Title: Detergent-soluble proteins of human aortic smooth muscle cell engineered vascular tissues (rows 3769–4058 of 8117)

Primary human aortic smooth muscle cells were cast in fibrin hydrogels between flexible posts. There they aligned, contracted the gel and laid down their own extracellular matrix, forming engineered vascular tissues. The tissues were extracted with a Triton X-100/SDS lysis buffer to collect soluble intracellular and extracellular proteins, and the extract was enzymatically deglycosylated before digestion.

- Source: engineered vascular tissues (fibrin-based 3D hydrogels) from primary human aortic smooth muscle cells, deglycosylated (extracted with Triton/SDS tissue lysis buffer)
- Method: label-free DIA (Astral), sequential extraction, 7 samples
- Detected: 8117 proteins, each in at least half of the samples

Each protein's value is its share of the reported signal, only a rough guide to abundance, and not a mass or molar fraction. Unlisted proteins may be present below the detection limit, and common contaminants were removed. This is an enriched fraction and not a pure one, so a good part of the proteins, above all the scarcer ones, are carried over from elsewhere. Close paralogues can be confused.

- IRF2BP2	18 ppm, annotated in: cytoplasm and nucleus
- ODR4	18 ppm, annotated in: membrane
- PATL1	18 ppm, annotated in: cytoplasm and p-body
- TCAF1	18 ppm, annotated in: cell membrane
- BLOC1S4	18 ppm, annotated in: cytoplasm
- GTF2F1	18 ppm, annotated in: nucleus
- SMIM12	18 ppm, annotated in: membrane
- IFIT1	18 ppm, found in 6 of 7, annotated in: cytoplasm
- MVK	18 ppm, annotated in: cytoplasm and peroxisome
- NIP7	18 ppm, annotated in: nucleus and nucleolus
- MAPKAPK3	18 ppm, annotated in: nucleus and cytoplasm
- PTAR1	18 ppm
- TCP11L1	18 ppm
- DHX36	18 ppm, annotated in: nucleus and cytoplasm
- RNF181	18 ppm
- URM1	18 ppm, annotated in: cytoplasm
- TRIM56	18 ppm, annotated in: cytoplasm
- MTIF3	18 ppm, annotated in: mitochondrion
- SLC20A1	18 ppm, annotated in: cell membrane
- MOB2	18 ppm, annotated in: nucleus and cytoplasm
- DPCD	18 ppm
- RALGAPB	18 ppm
- PDE5A	18 ppm
- SMAD4	18 ppm, annotated in: cytoplasm and nucleus
- QRICH1	18 ppm, annotated in: nucleus and cytoplasm
- TXNDC15	18 ppm, annotated in: cell projection and cilium membrane
- GCC1	18 ppm, annotated in: cytoplasm and Golgi
- SF3B5	18 ppm, annotated in: nucleus
- KIAA0319L	18 ppm, annotated in: cytoplasmic granule membrane and Golgi
- RNF31	18 ppm, annotated in: cytoplasm
- SPECC1L	18 ppm, annotated in: cytoplasm and cytoskeleton
- RPP25	18 ppm, annotated in: nucleus and nucleolus
- SLC35F6	18 ppm, annotated in: mitochondrion and lysosome
- METTL9	18 ppm, annotated in: endoplasmic reticulum and mitochondrion
- BCL7C	18 ppm
- EXOSC5	18 ppm, annotated in: nucleus and nucleolus
- MKKS	18 ppm
- TRIP6	18 ppm, annotated in: cytoplasm and cytoskeleton
- QRSL1	18 ppm, annotated in: mitochondrion
- PTPRG	18 ppm, annotated in: membrane
- CAMSAP2	18 ppm, annotated in: cytoplasm and cytoskeleton
- MTIF2	18 ppm, annotated in: mitochondrion
- PREPL	18 ppm, annotated in: cytoplasm and cytosol
- HSDL1	18 ppm, annotated in: mitochondrion
- C1S	18 ppm, annotated in: secreted and cell surface
- KIAA2013	18 ppm, annotated in: membrane
- NFATC4	17 ppm, annotated in: cytoplasm and nucleus
- RWDD4	17 ppm
- COMMD10	17 ppm, annotated in: cytoplasm and nucleus
- ANKRD13A	17 ppm, annotated in: cell membrane and late endosome
- H1-3	17 ppm, annotated in: nucleus and chromosome
- MRPS21	17 ppm, annotated in: mitochondrion
- PTEN	17 ppm, annotated in: cytoplasm and nucleus
- CETN2	17 ppm, annotated in: cytoplasm and cytoskeleton
- NR3C1	17 ppm, annotated in: cytoplasm and nucleus
- IMP3	17 ppm, annotated in: nucleus and nucleolus
- RBPJ	17 ppm, annotated in: nucleus and cytoplasm
- OSBPL2	17 ppm, annotated in: cytoplasm and cytosol
- PARP9	17 ppm, annotated in: cytoplasm and cytosol
- TMF1	17 ppm, annotated in: cytoplasm and nucleus
- PI4KA	17 ppm, annotated in: cytoplasm and cell membrane
- ADGRL2	17 ppm, annotated in: postsynaptic cell membrane
- RBM26	17 ppm
- WDR43	17 ppm, annotated in: nucleus and nucleolus
- CHERP	17 ppm, annotated in: cytoplasm and perinuclear region
- POLB	17 ppm, annotated in: nucleus and cytoplasm
- AMFR	17 ppm, annotated in: endoplasmic reticulum
- SCARF2	17 ppm, annotated in: membrane
- STARD5	17 ppm
- FBXO38	17 ppm, annotated in: cytoplasm and cytosol
- EXD2	17 ppm, annotated in: mitochondrion and nucleus
- IWS1	17 ppm, annotated in: nucleus
- MRPL28	17 ppm, annotated in: mitochondrion
- GTF2A2	17 ppm, annotated in: nucleus
- SYNC	17 ppm, annotated in: cytoplasm and perinuclear region
- TRAPPC11	17 ppm, annotated in: Golgi
- PAXX	17 ppm, annotated in: nucleus and chromosome
- NAB2	17 ppm, annotated in: nucleus
- RGS19	17 ppm, found in 6 of 7, annotated in: membrane
- NARS2	17 ppm, annotated in: mitochondrion
- BCAM	17 ppm, annotated in: cell membrane
- BOD1	17 ppm, annotated in: cytoplasm and cytoskeleton
- RNASET2	17 ppm, annotated in: secreted and lysosome
- MAPK13	17 ppm
- KRR1	17 ppm, annotated in: nucleus and nucleolus
- RASA3	17 ppm, annotated in: cell membrane
- DMAC2L	17 ppm, annotated in: mitochondrion
- PIGO	17 ppm, annotated in: endoplasmic reticulum
- NKTR	17 ppm, annotated in: cell membrane
- GFM2	17 ppm, annotated in: mitochondrion
- SMAP1	17 ppm, annotated in: cell membrane
- NOL7	17 ppm, annotated in: nucleus and nucleolus
- NUDT2	17 ppm
- CD99L2	17 ppm, annotated in: cell membrane and cell junction
- ARHGAP22	17 ppm, annotated in: cytoplasm and nucleus
- NAA35	17 ppm, annotated in: cytoplasm
- NCOR1	17 ppm, annotated in: nucleus
- UPF2	17 ppm, annotated in: cytoplasm and perinuclear region
- GLUL	17 ppm, annotated in: cytoplasm and cytosol
- WDR26	17 ppm, annotated in: cytoplasm and nucleus
- MAIP1	17 ppm, annotated in: mitochondrion
- KCTD21	17 ppm
- NCBP2	17 ppm, annotated in: nucleus and cytoplasm
- COG8	17 ppm, annotated in: Golgi
- ST3GAL1	17 ppm, annotated in: Golgi and secreted
- LYPLAL1	17 ppm, annotated in: cytoplasm and cytosol
- ATPAF1	17 ppm, annotated in: mitochondrion
- AAMP	17 ppm, annotated in: cell membrane and cytoplasm
- TRIM47	17 ppm, annotated in: cytoplasm and nucleus
- NRF1	17 ppm, annotated in: nucleus
- GALNT10	17 ppm, annotated in: Golgi
- COL4A6	17 ppm, annotated in: secreted and extracellular space
- HNMT	17 ppm, annotated in: cytoplasm
- BLOC1S6	17 ppm, annotated in: cytoplasm and membrane
- DPAGT1	17 ppm, annotated in: endoplasmic reticulum
- TMEM68	17 ppm, annotated in: endoplasmic reticulum
- ABHD4	17 ppm
- CTR9	17 ppm, annotated in: nucleus
- TBC1D2B	17 ppm, annotated in: early endosome
- SUPV3L1	17 ppm, annotated in: nucleus and mitochondrion
- TBX2	17 ppm, annotated in: nucleus
- BCAS2	17 ppm, annotated in: nucleus and nucleolus
- WDR47	17 ppm, annotated in: cytoplasm and cytoskeleton
- MRPL33	17 ppm, annotated in: mitochondrion
- RAPH1	17 ppm, annotated in: cell membrane and cell projection
- WDR48	17 ppm, annotated in: nucleus and cytoplasm
- DUSP12	17 ppm, annotated in: nucleus and cytoplasm
- CCDC134	17 ppm, annotated in: endoplasmic reticulum and secreted
- PRPS2	17 ppm
- DERA	17 ppm, annotated in: cytoplasm and cytoplasmic granule
- CORO7	17 ppm, annotated in: Golgi and cytoplasmic vesicle
- TGFBR2	17 ppm, annotated in: cell membrane and membrane raft
- AK5	17 ppm, annotated in: cytoplasm
- TRAPPC13	17 ppm
- DTX3L	17 ppm, annotated in: cytoplasm and nucleus
- YME1L1	17 ppm, annotated in: mitochondrion
- U2SURP	17 ppm, annotated in: nucleus
- PRPF6	17 ppm, annotated in: nucleus and nucleoplasm
- BOLA1	17 ppm, annotated in: mitochondrion
- MMP24OS	17 ppm
- TIMM21	17 ppm, annotated in: mitochondrion
- PRKAB1	17 ppm
- POLR2G	17 ppm, annotated in: nucleus
- TUSC3	16 ppm, found in 6 of 7, annotated in: endoplasmic reticulum
- CORO2B	16 ppm, annotated in: cytoplasm and cytoskeleton
- PPP1R8	16 ppm, annotated in: nucleus and cytoplasm
- LANCL2	16 ppm, annotated in: nucleus and cytoplasm
- ACOX2	16 ppm, annotated in: peroxisome
- CALB2	16 ppm, annotated in: synapse and cell projection
- CHAMP1	16 ppm, annotated in: nucleus and chromosome
- TMEM259	16 ppm, annotated in: endoplasmic reticulum
- VPS51	16 ppm, annotated in: Golgi and recycling endosome
- NOTCH3	16 ppm, annotated in: cell membrane and nucleus
- RPRD1A	16 ppm, annotated in: nucleus
- NOC3L	16 ppm, annotated in: nucleus and nucleolus
- RNF20	16 ppm, annotated in: nucleus
- DOLPP1	16 ppm, annotated in: endoplasmic reticulum
- CHTOP	16 ppm, annotated in: nucleus and nucleolus
- SLC30A7	16 ppm, annotated in: Golgi and cytoplasmic vesicle
- JMJD6	16 ppm, annotated in: nucleus and nucleoplasm
- SGCE	16 ppm, annotated in: cell membrane and sarcolemma
- SERPINA3	16 ppm, annotated in: secreted
- THUMPD3	16 ppm, annotated in: cytoplasm
- CCDC9B	16 ppm
- TAOK3	16 ppm, annotated in: cytoplasm and cell membrane
- C17orf75	16 ppm, annotated in: Golgi and cytoplasmic vesicle
- NOL9	16 ppm, annotated in: nucleus and nucleolus
- QSOX2	16 ppm, annotated in: membrane and secreted
- TBRG4	16 ppm, annotated in: mitochondrion
- PHYKPL	16 ppm, annotated in: mitochondrion
- STAMBPL1	16 ppm
- MIX23	16 ppm
- VGLL4	16 ppm, annotated in: nucleus
- NAA25	16 ppm, annotated in: cytoplasm
- COQ9	16 ppm, annotated in: mitochondrion
- HIKESHI	16 ppm, annotated in: cytoplasm and cytosol
- GSKIP	16 ppm, annotated in: cytoplasm and nucleus
- FMOD	16 ppm, annotated in: secreted and extracellular space
- TAOK1	16 ppm, annotated in: cytoplasm
- UBE2Q1	16 ppm, annotated in: nucleus and cell projection
- BNIP2	16 ppm, annotated in: cytoplasm and perinuclear region
- DHODH	16 ppm, annotated in: mitochondrion
- RFC5	16 ppm, annotated in: nucleus
- ATG16L1	16 ppm, annotated in: cytoplasm and preautophagosomal structure membrane
- PDZD11	16 ppm, annotated in: secreted and cytoplasm
- PTBP3	16 ppm
- CXorf38	16 ppm
- SS18	16 ppm, annotated in: nucleus
- STAMBP	16 ppm, annotated in: nucleus and membrane
- AKAP9	16 ppm, annotated in: Golgi and cytoplasm
- GGCX	16 ppm, annotated in: endoplasmic reticulum
- PNPLA8	16 ppm, annotated in: endoplasmic reticulum and mitochondrion
- MAP3K2	16 ppm, annotated in: cytoplasm and nucleus
- YTHDF2	16 ppm, annotated in: cytoplasm and cytosol
- CCNK	16 ppm, annotated in: nucleus
- EXOSC2	16 ppm, annotated in: cytoplasm and nucleus
- MTR	16 ppm, annotated in: cytoplasm
- THOC7	16 ppm, annotated in: cytoplasm and nucleus
- MTMR1	16 ppm, annotated in: cell membrane and cytoplasm
- RBP1	16 ppm, annotated in: cytoplasm and lipid droplet
- AKAP13	16 ppm, annotated in: cytoplasm and cytosol
- TEP1	16 ppm, annotated in: nucleus and chromosome
- RBM12B	16 ppm
- PRPSAP1	16 ppm
- RCC1L	16 ppm, annotated in: mitochondrion
- DNM3	16 ppm, annotated in: cytoplasm and cytoskeleton
- BLOC1S5	16 ppm
- VPS37A	16 ppm, annotated in: late endosome membrane and nucleus
- ARHGAP24	16 ppm, annotated in: cytoplasm and cytoskeleton
- WDR45	16 ppm, annotated in: preautophagosomal structure and cytoplasm
- NCOA7	16 ppm, annotated in: nucleus
- GOLGA7	16 ppm, annotated in: Golgi
- TLE4	16 ppm, annotated in: nucleus
- UNC119B	16 ppm, annotated in: cell projection and cilium
- PLXDC2	16 ppm, annotated in: membrane
- COMMD4	16 ppm, annotated in: cytoplasm and nucleus
- DIP2A	16 ppm, annotated in: cell membrane and mitochondrion
- PWP2	16 ppm, annotated in: nucleus and nucleolus
- RAB24	16 ppm, annotated in: cytoplasm and cytosol
- NRBP2	16 ppm, annotated in: cytoplasm
- MAN1A2	16 ppm, annotated in: Golgi
- ADAMTS1	16 ppm, annotated in: secreted and extracellular space
- CD46	16 ppm, annotated in: cytoplasmic vesicle and secretory vesicle
- TNFRSF10D	16 ppm, annotated in: membrane
- PALS1	16 ppm, annotated in: Golgi and cell membrane
- RABEP2	16 ppm, annotated in: cytoplasm and early endosome
- PGAP6	16 ppm, annotated in: cell membrane and lysosome
- CTSO	16 ppm, annotated in: lysosome
- AGPAT2	16 ppm, annotated in: endoplasmic reticulum
- MCFD2	16 ppm, annotated in: endoplasmic reticulum and Golgi
- DUSP23	16 ppm, annotated in: cytoplasm and cytosol
- HEATR3	16 ppm
- TJAP1	16 ppm, annotated in: Golgi and cell junction
- ARFRP1	16 ppm, annotated in: Golgi
- HECW2	16 ppm, annotated in: cytoplasm and cytoskeleton
- PDPK1	16 ppm, annotated in: cytoplasm and nucleus
- DAD1	16 ppm, annotated in: endoplasmic reticulum
- TMCC1	16 ppm, annotated in: endoplasmic reticulum
- CLUH	16 ppm, annotated in: cytoplasm and cytoplasmic granule
- PGGT1B	16 ppm
- CAMK2G	16 ppm, annotated in: sarcoplasmic reticulum membrane
- ARHGEF40	16 ppm, annotated in: cytoplasm
- GALNT4	16 ppm, annotated in: Golgi
- FTSJ3	15 ppm, annotated in: nucleus and nucleolus
- VMA22	15 ppm, annotated in: endosome and lysosome
- SDC2	15 ppm, annotated in: membrane
- TSC1	15 ppm, annotated in: lysosome and cytoplasm
- RAB3D	15 ppm, annotated in: cell membrane
- NAB1	15 ppm, annotated in: nucleus
- PHLDA1	15 ppm, annotated in: cytoplasm and cytoplasmic vesicle
- TCEAL4	15 ppm, annotated in: nucleus
- ACADS	15 ppm, annotated in: mitochondrion
- BID	15 ppm, annotated in: cytoplasm and mitochondrion
- NCBP3	15 ppm, annotated in: nucleus and cytoplasm
- TOR4A	15 ppm, annotated in: membrane
- HTT	15 ppm, annotated in: cytoplasm and nucleus
- CUTC	15 ppm, annotated in: cytoplasm and nucleus
- ARMCX2	15 ppm, annotated in: mitochondrion
- PPP6R2	15 ppm, annotated in: cytoplasm
- ISCA2	15 ppm, annotated in: mitochondrion
- ZC3HC1	15 ppm, annotated in: nucleus
- TMEM104	15 ppm, annotated in: membrane
- UBE2V2	15 ppm
- SMCHD1	15 ppm, annotated in: chromosome
- MPPE1	15 ppm, annotated in: endoplasmic reticulum
- MFAP4	15 ppm, annotated in: secreted and extracellular space
- RPAP3	15 ppm
- ELOVL5	15 ppm, annotated in: endoplasmic reticulum and cell projection
- RDH10	15 ppm, annotated in: microsome membrane and endoplasmic reticulum
- SELENON	15 ppm, annotated in: endoplasmic reticulum
- IGFBP5	15 ppm, annotated in: secreted and cytoplasm
- SLC38A9	15 ppm, annotated in: lysosome and late endosome membrane
- GPR176	15 ppm, annotated in: cell membrane
- HPF1	15 ppm, annotated in: chromosome and nucleus
- CHM	15 ppm, annotated in: cytoplasm and cytosol
- FNBP4	15 ppm
- MRPL35	15 ppm, annotated in: mitochondrion
- SLC9A6	15 ppm, annotated in: endosome membrane and recycling endosome membrane
- RPP38	15 ppm, annotated in: nucleus and nucleolus
- RBM42	15 ppm, annotated in: nucleus and cytoplasm
- COA5	15 ppm
- PAG1	15 ppm, annotated in: cell membrane
- ELP2	15 ppm, annotated in: cytoplasm and nucleus
- RPL39/RPL39P5	15 ppm, annotated in: cytoplasm
- WDR36	15 ppm, annotated in: nucleus and nucleolus
- LETMD1	15 ppm, annotated in: mitochondrion and nucleus
- SEC22A	15 ppm, annotated in: endoplasmic reticulum
- ATG9A	15 ppm, annotated in: preautophagosomal structure membrane and cytoplasmic vesicle
- PUDP	15 ppm
- EIF2AK4	15 ppm, annotated in: cytoplasm